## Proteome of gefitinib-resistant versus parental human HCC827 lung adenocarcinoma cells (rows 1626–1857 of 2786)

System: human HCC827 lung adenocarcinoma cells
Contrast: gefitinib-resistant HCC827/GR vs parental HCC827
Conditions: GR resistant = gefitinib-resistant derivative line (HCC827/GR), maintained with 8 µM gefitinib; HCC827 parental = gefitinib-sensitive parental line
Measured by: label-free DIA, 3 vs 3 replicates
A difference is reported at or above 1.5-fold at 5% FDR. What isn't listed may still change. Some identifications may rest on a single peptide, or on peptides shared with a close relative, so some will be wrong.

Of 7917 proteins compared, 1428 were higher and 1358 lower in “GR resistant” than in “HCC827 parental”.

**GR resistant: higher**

| symbol | protein name | factor |
| --- | --- | --- |
| HACE1 | E3 ubiquitin-protein ligase HACE1 | 2.2x |
| LEPROT | Leptin receptor gene-related protein | 2.2x |
| ESD | S-formylglutathione hydrolase | 2.2x |
| CD151 | CD151 antigen | 2.2x |
| COX7A2L | Cytochrome c oxidase subunit 7A2-like, mitochondrial | 2.2x |
| MTPN | Myotrophin | 2.2x |
| MTMR12 | Myotubularin-related protein 12 | 2.2x |
| MRPL45 | Large ribosomal subunit protein mL45 | 2.1x |
| ATP6V0A1 | V-type proton ATPase 116 kDa subunit a 1 | 2.1x |
| RENBP | N-acylglucosamine 2-epimerase | 2.1x |
| MYH10 | Myosin-10 | 2.1x |
| TFE3 | Transcription factor E3 | 2.1x |
| DENND5B | DENN domain-containing protein 5B | 2.1x |
| CD99L2 | CD99 antigen-like protein 2 | 2.1x |
| SPG7 | Mitochondrial inner membrane m-AAA protease component paraplegin | 2.1x |
| COQ9 | Ubiquinone biosynthesis protein COQ9, mitochondrial | 2.1x |
| SYPL1 | Synaptophysin-like protein 1 | 2.1x |
| TOR2A | Torsin-2A | 2.1x |
| MAP4K3 | Mitogen-activated protein kinase kinase kinase kinase 3 | 2.1x |
| ASAH1 | Acid ceramidase | 2.1x |
| RNH1 | Ribonuclease inhibitor | 2.1x |
| LNPK | Endoplasmic reticulum junction formation protein lunapark | 2.1x |
| MTSS2 | Protein MTSS 2 | 2.1x |
| NENF | Neudesin | 2.1x |
| CDC42SE2 | CDC42 small effector protein 2 | 2.1x |
| PPM1F | Protein phosphatase 1F | 2.1x |
| CHCHD5 | Coiled-coil-helix-coiled-coil-helix domain-containing protein 5 | 2.1x |
| BST2 | Bone marrow stromal antigen 2 | 2.1x |
| MSI2 | RNA-binding protein Musashi homolog 2 | 2.1x |
| TLE5 | TLE family member 5 | 2.1x |
| DDX52 | Probable ATP-dependent RNA helicase DDX52 | 2.1x |
| RNF14 | E3 ubiquitin-protein ligase RNF14 | 2.1x |
| PKLR | Pyruvate kinase PKLR | 2.1x |
| CAPG | Macrophage-capping protein | 2.1x |
| PTGFRN | Prostaglandin F2 receptor negative regulator | 2.1x |
| ARMC9 | LisH domain-containing protein ARMC9 | 2.1x |
| SPATA33 | Spermatogenesis-associated protein 33 | 2.1x |
| PFKL | ATP-dependent 6-phosphofructokinase, liver type | 2.1x |
| TM4SF18 | Transmembrane 4 L6 family member 18 | 2.1x |
| SPATA20 | Spermatogenesis-associated protein 20 | 2.1x |
| WDR19 | WD repeat-containing protein 19 | 2.1x |
| TMEM59 | Transmembrane protein 59 | 2.1x |
| GLS | Glutaminase kidney isoform, mitochondrial | 2.1x |
| ATP5IF1 | ATPase inhibitor, mitochondrial | 2.1x |
| COL6A1 | Collagen alpha-1(VI) chain | 2.1x |
| LPGAT1 | Acyl-CoA:lysophosphatidylglycerol acyltransferase 1 | 2.1x |
| SLC12A9 | Solute carrier family 12 member 9 | 2.1x |
| LGALS3 | Galectin-3 | 2.1x |
| TADA2A | Transcriptional adapter 2-alpha | 2.1x |
| PREB | Guanine nucleotide-exchange factor SEC12 | 2.1x |
| ME3 | NADP-dependent malic enzyme, mitochondrial | 2.1x |
| TM2D2 | TM2 domain-containing protein 2 | 2.1x |
| KCT2 | Keratinocyte-associated transmembrane protein 2 | 2.1x |
| CASKIN2 | Caskin-2 | 2.1x |
| HABP4 | Intracellular hyaluronan-binding protein 4 | 2.1x |
| NHERF1 | Na(+)/H(+) exchange regulatory cofactor NHE-RF1 | 2.1x |
| AGTPBP1 | Cytosolic carboxypeptidase 1 | 2.1x |
| LANCL1 | Glutathione S-transferase LANCL1 | 2.1x |
| DAB2IP | Disabled homolog 2-interacting protein | 2.1x |
| DDX19B | ATP-dependent RNA helicase DDX19B | 2.1x |
| KIF1B | Kinesin-like protein KIF1B | 2.1x |
| KIRREL1 | Kin of IRRE-like protein 1 | 2.1x |
| ENAH | Protein enabled homolog | 2.1x |
| FHIP2A | FHF complex subunit HOOK interacting protein 2A | 2.1x |
| ARPC5 | Actin-related protein 2/3 complex subunit 5 | 2.1x |
| TPI1 | Triosephosphate isomerase | 2.1x |
| PRKAG2 | 5'-AMP-activated protein kinase subunit gamma-2 | 2.1x |
| GNB2 | Guanine nucleotide-binding protein G(I)/G(S)/G(T) subunit beta-2 | 2x |
| CLCC1 | Chloride channel CLIC-like protein 1 | 2x |
| MOSPD1 | Motile sperm domain-containing protein 1 | 2x |
| SLC25A4 | ADP/ATP translocase 1 | 2x |
| CNPY4 | Protein canopy homolog 4 | 2x |
| AMDHD2 | N-acetylglucosamine-6-phosphate deacetylase | 2x |
| ARHGEF11 | Rho guanine nucleotide exchange factor 11 | 2x |
| LGALS8 | Galectin-8 | 2x |
| CEMIP2 | Cell surface hyaluronidase CEMIP2 | 2x |
| FBLIM1 | Filamin-binding LIM protein 1 | 2x |
| OSBPL1A | Oxysterol-binding protein-related protein 1 | 2x |
| LNPEP | Leucyl-cystinyl aminopeptidase | 2x |
| TOLLIP | Toll-interacting protein | 2x |
| MAP3K5 | Mitogen-activated protein kinase kinase kinase 5 | 2x |
| STARD13 | StAR-related lipid transfer protein 13 | 2x |
| FIS1 | Mitochondrial fission 1 protein | 2x |
| AGPAT3 | 1-acyl-sn-glycerol-3-phosphate acyltransferase gamma | 2x |
| PHYKPL | 5-phosphohydroxy-L-lysine phospho-lyase | 2x |
| GRAMD1A | Protein Aster-A | 2x |
| ACO1 | Cytoplasmic aconitate hydratase | 2x |
| NEXN | Nexilin | 2x |
| OSBPL8 | Oxysterol-binding protein-related protein 8 | 2x |
| SRI | Sorcin | 2x |
| UGP2 | UTP--glucose-1-phosphate uridylyltransferase | 2x |
| ARHGEF12 | Rho guanine nucleotide exchange factor 12 | 2x |
| ARSA | Arylsulfatase A | 2x |
| OCC1 | Overexpressed in colon carcinoma 1 protein | 2x |
| EOGT | EGF domain-specific O-linked N-acetylglucosamine transferase | 2x |
| FER | Tyrosine-protein kinase Fer | 2x |
| ACTG1 | Actin, cytoplasmic 2 | 2x |
| Q6ZSR9 | Uncharacterized protein FLJ45252 | 2x |
| NLRX1 | NLR family member X1 | 2x |
| KPTN | KICSTOR complex protein kaptin | 2x |
| PCMTD1 | Protein-L-isoaspartate O-methyltransferase domain-containing protein 1 | 2x |
| TLCD3A | TLC domain-containing protein 3A | 2x |
| BTBD8 | BTB/POZ domain-containing protein 8 | 2x |
| GSS | Glutathione synthetase | 2x |
| ADCY9 | Adenylate cyclase type 9 | 2x |
| GPX1 | Glutathione peroxidase 1 | 2x |
| SLC29A3 | Equilibrative nucleoside transporter 3 | 2x |
| COQ10B | Coenzyme Q-binding protein COQ10 homolog B, mitochondrial | 2x |
| SNTB2 | Beta-2-syntrophin | 2x |
| MTCL1 | Microtubule cross-linking factor 1 | 2x |
| ACBD5 | Acyl-CoA-binding domain-containing protein 5 | 2x |
| G6PC3 | Glucose-6-phosphatase 3 | 2x |
| MDH1 | Malate dehydrogenase, cytoplasmic | 2x |
| ADAM10 | Disintegrin and metalloproteinase domain-containing protein 10 | 2x |
| ARHGEF17 | Rho guanine nucleotide exchange factor 17 | 2x |
| HSD17B11 | Estradiol 17-beta-dehydrogenase 11 | 2x |

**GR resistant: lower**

| symbol | protein name | factor |
| --- | --- | --- |
| AAAS | Aladin | 1.9x |
| NRM | Nurim | 1.9x |
| IQSEC2 | IQ motif and SEC7 domain-containing protein 2 | 1.9x |
| STX17 | Syntaxin-17 | 1.9x |
| NDUFAF2 | NADH dehydrogenase [ubiquinone] 1 alpha subcomplex assembly factor 2 | 1.9x |
| HSP90AA1 | Heat shock protein HSP 90-alpha | 1.9x |
| MYO19 | Unconventional myosin-XIX | 1.9x |
| DCTPP1 | dCTP pyrophosphatase 1 | 1.9x |
| CHMP4C | Charged multivesicular body protein 4c | 1.9x |
| MT1X | Metallothionein-1X | 1.9x |
| MAPKAPK5 | MAP kinase-activated protein kinase 5 | 1.9x |
| YAF2 | YY1-associated factor 2 | 1.9x |
| ID1 | DNA-binding protein inhibitor ID-1 | 1.9x |
| CBR3 | Carbonyl reductase [NADPH] 3 | 1.9x |
| MST1R | Macrophage-stimulating protein receptor | 1.9x |
| ZNRD2 | Protein ZNRD2 | 1.9x |
| CCDC86 | Coiled-coil domain-containing protein 86 | 1.9x |
| MICAL2 | [F-actin]-monooxygenase MICAL2 | 1.9x |
| IFI30 | Gamma-interferon-inducible lysosomal thiol reductase | 1.9x |
| TMPO | Lamina-associated polypeptide 2, isoform alpha | 1.9x |
| IFIT3 | Interferon-induced protein with tetratricopeptide repeats 3 | 1.9x |
| GINS1 | DNA replication complex GINS protein PSF1 | 1.9x |
| UBE2W | Ubiquitin-conjugating enzyme E2 W | 1.9x |
| TIMELESS | Protein timeless homolog | 1.9x |
| REEP4 | Receptor expression-enhancing protein 4 | 1.9x |
| PAPOLA | Poly(A) polymerase alpha | 1.9x |
| FEZ2 | Fasciculation and elongation protein zeta-2 | 1.9x |
| HSPA1A/HSPA1B | Heat shock 70 kDa protein 1A | 1.9x |
| BYSL | Bystin | 1.9x |
| FRMD6 | FERM domain-containing protein 6 | 1.9x |
| UTP20 | Small subunit processome component 20 homolog | 1.9x |
| TOMM6 | Mitochondrial import receptor subunit TOM6 homolog | 1.9x |
| SMARCD2 | SWI/SNF-related matrix-associated actin-dependent regulator of chromatin subfamily D member 2 | 1.9x |
| ANXA3 | Annexin A3 | 1.9x |
| TMA16 | Translation machinery-associated protein 16 | 1.9x |
| GEMIN7 | Gem-associated protein 7 | 1.9x |
| ATXN7L3B | Ataxin-7-like protein 3B | 1.9x |
| IMP4 | U3 small nucleolar ribonucleoprotein protein IMP4 | 1.9x |
| HMGN2 | Non-histone chromosomal protein HMG-17 | 1.9x |
| KIF23 | Kinesin-like protein KIF23 | 1.9x |
| POMK | Protein O-mannose kinase | 1.9x |
| NELFE | Negative elongation factor E | 1.9x |
| MTHFD1L | Monofunctional C1-tetrahydrofolate synthase, mitochondrial | 1.9x |
| DDX5 | Probable ATP-dependent RNA helicase DDX5 | 1.9x |
| BICRA | BRD4-interacting chromatin-remodeling complex-associated protein | 1.9x |
| GLRX5 | Glutaredoxin-related protein 5, mitochondrial | 1.9x |
| ZFAND5 | AN1-type zinc finger protein 5 | 1.9x |
| EP300 | Histone acetyltransferase p300 | 1.9x |
| TP53 | Cellular tumor antigen p53 | 1.9x |
| RUNX1 | Runt-related transcription factor 1 | 1.9x |
| DDX27 | Probable ATP-dependent RNA helicase DDX27 | 1.9x |
| WDR12 | Ribosome biogenesis protein WDR12 | 1.9x |
| CDYL | Chromodomain Y-like protein | 1.9x |
| H2BC12/H2BC12L/H2BC5/… | Histone H2B type 1-K | 1.9x |
| FAM76B | Protein FAM76B | 1.9x |
| TOPBP1 | DNA topoisomerase 2-binding protein 1 | 1.9x |
| NGDN | Neuroguidin | 1.8x |
| SHB | SH2 domain-containing adapter protein B | 1.8x |
| TBCC | Tubulin-specific chaperone C | 1.8x |
| INO80E | INO80 complex subunit E | 1.8x |
| DRG1 | Developmentally-regulated GTP-binding protein 1 | 1.8x |
| TMEM167A | Protein kish-A | 1.8x |
| CDC42BPG | Serine/threonine-protein kinase MRCK gamma | 1.8x |
| ORC2 | Origin recognition complex subunit 2 | 1.8x |
| ADAP1 | Arf-GAP with dual PH domain-containing protein 1 | 1.8x |
| H1-4 | Histone H1.4 | 1.8x |
| MSMO1 | Methylsterol monooxygenase 1 | 1.8x |
| CAB39 | Calcium-binding protein 39 | 1.8x |
| ADAM15 | Disintegrin and metalloproteinase domain-containing protein 15 | 1.8x |
| DHRS3 | Short-chain dehydrogenase/reductase 3 | 1.8x |
| SULT1A3/SULT1A4 | Sulfotransferase 1A3 | 1.8x |
| MPHOSPH10 | U3 small nucleolar ribonucleoprotein protein MPP10 | 1.8x |
| TMCO4 | Transmembrane and coiled-coil domain-containing protein 4 | 1.8x |
| CTDSPL2 | CTD small phosphatase-like protein 2 | 1.8x |
| EPPK1 | Epiplakin | 1.8x |
| WDR74 | WD repeat-containing protein 74 | 1.8x |
| AIRIM | AFG2-interacting ribosome maturation factor | 1.8x |
| WDR43 | WD repeat-containing protein 43 | 1.8x |
| SLC35E1 | Solute carrier family 35 member E1 | 1.8x |
| ZCCHC4 | rRNA N(6)-adenosine-methyltransferase ZCCHC4 | 1.8x |
| HSPH1 | Heat shock protein 105 kDa | 1.8x |
| ZNF292 | Zinc finger protein 292 | 1.8x |
| THADA | tRNA (32-2'-O)-methyltransferase regulator THADA | 1.8x |
| GABARAP | Gamma-aminobutyric acid receptor-associated protein | 1.8x |
| ZNF598 | E3 ubiquitin-protein ligase ZNF598 | 1.8x |
| USP22 | Ubiquitin carboxyl-terminal hydrolase 22 | 1.8x |
| PYCR1 | Pyrroline-5-carboxylate reductase 1, mitochondrial | 1.8x |
| YY1 | Transcriptional repressor protein YY1 | 1.8x |
| PRKAG1 | 5'-AMP-activated protein kinase subunit gamma-1 | 1.8x |
| CLK2 | Dual specificity protein kinase CLK2 | 1.8x |
| NAA15 | N-alpha-acetyltransferase 15, NatA auxiliary subunit | 1.8x |
| U2AF1 | Splicing factor U2AF 35 kDa subunit | 1.8x |
| NCAPD2 | Condensin complex subunit 1 | 1.8x |
| RIOK2 | Serine/threonine-protein kinase RIO2 | 1.8x |
| RAB38 | Ras-related protein Rab-38 | 1.8x |
| EPHA2 | Ephrin type-A receptor 2 | 1.8x |
| TRMT10C | tRNA methyltransferase 10 homolog C | 1.8x |
| CGN | Cingulin | 1.8x |
| RNF113A | E3 ubiquitin-protein ligase RNF113A | 1.8x |
| ICMT | Protein-S-isoprenylcysteine O-methyltransferase | 1.8x |
| SLC43A3 | Equilibrative nucleobase transporter 1 | 1.8x |
| DSN1 | Kinetochore-associated protein DSN1 homolog | 1.8x |
| EED | Polycomb protein EED | 1.8x |
| PES1 | Pescadillo homolog | 1.8x |
| ACOT11 | Acyl-coenzyme A thioesterase 11 | 1.8x |
| TRIAP1 | TP53-regulated inhibitor of apoptosis 1 | 1.8x |
| BCL7C | B-cell CLL/lymphoma 7 protein family member C | 1.8x |
| SETD7 | Histone-lysine N-methyltransferase SETD7 | 1.8x |
| ASCC3 | Activating signal cointegrator 1 complex subunit 3 | 1.8x |
| SURF2 | Surfeit locus protein 2 | 1.8x |
| SYNJ2 | Synaptojanin-2 | 1.8x |
| PABIR2 | PABIR family member 2 | 1.8x |
| GAPVD1 | GTPase-activating protein and VPS9 domain-containing protein 1 | 1.8x |
| ASF1A | Histone chaperone ASF1A | 1.8x |
| PCMTD2 | Protein-L-isoaspartate O-methyltransferase domain-containing protein 2 | 1.8x |
| CBX3 | Chromobox protein homolog 3 | 1.8x |